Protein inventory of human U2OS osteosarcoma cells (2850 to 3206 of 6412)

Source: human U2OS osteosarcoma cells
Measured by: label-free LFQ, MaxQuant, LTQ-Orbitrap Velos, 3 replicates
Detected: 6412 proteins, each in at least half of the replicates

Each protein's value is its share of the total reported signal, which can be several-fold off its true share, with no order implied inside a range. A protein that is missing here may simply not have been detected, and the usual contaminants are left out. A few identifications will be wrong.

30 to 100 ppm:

AAAS
ABI2
ACTR8
ACY1
ADRM1
AFDN
AKT1
ALAD
ALDH3A2
ALG2
AMPH
ANAPC5
ANKLE2
ARFGAP3
ARG2
ARHGAP35
ARL2
ARL3
ARMC8
ARMC9
ARPC5L
ARSA
ATE1
ATP2B1
ATP5PF
AURKA
AURKB
BAG5
BCAM
BID
BLM
BOLA2
BORCS5
BPTF
BRCA2
BRCC3
BTAF1
BTG3
C9J8D9
CAMK1
CAMK2D
CAMSAP1
CCDC124
CCDC93
CCNK
CCNT1
CD46
CDC27
CDC42BPA
CDCA8
CDK7
CDK9
CDR2L
CERS2
CERT1
CETN2
CFAP20
CHAF1A
CHD8
CHMP4A
CHUK
CIAO2A
CKMT1A
CLK3
CLU
CNOT3
CNOT7
COIL
COMMD7
COQ8B
CORO2A
COX5B
CRYZL1
CTH
CUL1
DBR1
DBT
DDAH2
DDB2
DDHD1
DDX20
DDX24
DDX43
DDX49
DGUOK
DHODH
DHX40
DHX8
DIAPH3
DNAJC11
DNAJC21
DNAJC5
DRAP1
DTX3L
EBP
ECH1
EHBP1
EIF2B5
EIF4E2
EMC8
EPB41
EPB41L5
EPDR1
ERCC6L
EXOC8
FAH
FAM107B
FANCD2
FBXO30
FKBP8
FSD1
FTSJ1
FUCA2
FYCO1
FYTTD1
GABARAP
GAN
GBA1
GCA
GGA1
GID8
GNAO1
GNB2
GNL2
GOLGA2
GOLPH3L
GOLT1B
GRK2
GTF3C5
HARS2
HAX1
HEATR6
HERC4
HGH1
HLA-A
HMCES
HMGN5
HSF1
IFT27
IGBP1
INPP1
IRF2BPL
ISY1
ITPK1
ITSN2
IVD
JMJD1C
KATNB1
KDM4A
KEAP1
KIF20B
KIN
KRAS
LEMD3
LIN7C
LMAN2L
LNPK
LONP2
LSM5
LYPLA1
LYPLA2
LYRM7
MACROH2A2
MAGEA1
MAP3K20
MAP3K4
MAP4K4
MARCHF5
MASTL
MED15
METTL2B
MGAT2
MICU2
MINDY3
MIPEP
MKRN2
MOCS2
MORF4L2
MPG
MRPL1
MRPL20
MRPL21
MRPL4
MRPL41
MRPS28
MRPS33
MSH3
MTCH1
MTPAP
MTR
MYADM
MYLK
MYO1D
NADK2
NDC1
NDUFA6
NDUFB3
NDUFB6
NDUFB9
NFAT5
NFU1
NISCH
NMNAT1
NOL7
NOP10
NOP9
NOSIP
NPM3
NUDT2
NUP58
OCC1
ORC5
OSBPL5
OSBPL6
OTUD6B
PACS1
PAK1
PAM
PARVA
PARVG
PCIF1
PCM1
PCNP
PDE6D
PDGFRB
PFN2
PI4K2A
PI4KA
PIK3C3
PLP2
PML
PNPLA6
PODXL
POLDIP3
POLR1E
POLR2D
POLR3B
PPHLN1
PPP1R9B
PPP4C
PPP6R1
PRKAB2
PRKD1
PRP4K
PRPF18
PTPN12
PTPN14
PTPN2
PYM1
QPRT
RABEP1
RABGGTA
RABGGTB
RAD21
RASAL2
RBM42
RBX1
RECQL4
RHOT1
RIOK2
RMND1
RNASEH2B
RNF123
RPL35A
RPL37
RRM2B
RRP1
RWDD4
SDF2
SEC24B
SF3B6
SIPA1L1
SKA3
SKIC2
SLC33A1
SLC39A10
SMG5
SMG6
SMG7
SMPDL3B
SNAPIN
SNUPN
SNX12
SORBS3
SORT1
SPTLC2
SRFBP1
SRPRA
SRRM1
SRSF4
SSR1
ST7
STAMBP
STUB1
STXBP2
STXBP3
SUZ12
SV2A
SYAP1
SYNRG
SYPL1
TANC1
TAOK1
TARS3
TAX1BP3
TBC1D24
TBL2
TEAD1
TECR
TERF2
THADA
THAP12
THYN1
TIMM13
TKFC
TM9SF4
TMED1
TMEM11
TMEM33
TNRC6B
TPRKB
TRADD
TRAM2
TRNT1
TSC22D2
TSTD1
TTF2
TUBGCP3
TWF2
UBE2G1
UBQLN2
UNG
VAMP3
VARS2
VASP
VPS33A
WBP4
WDR45B
WDR59
WDR6
WFS1
WRAP53
WTAP
WWC2
YES1
YIF1A
YJU2
YLPM1
YTHDF1
YTHDF3
ZC3H4
ZFYVE16
ZMAT2
ZMYM4
ZMYND8
ZNF281
ZNF622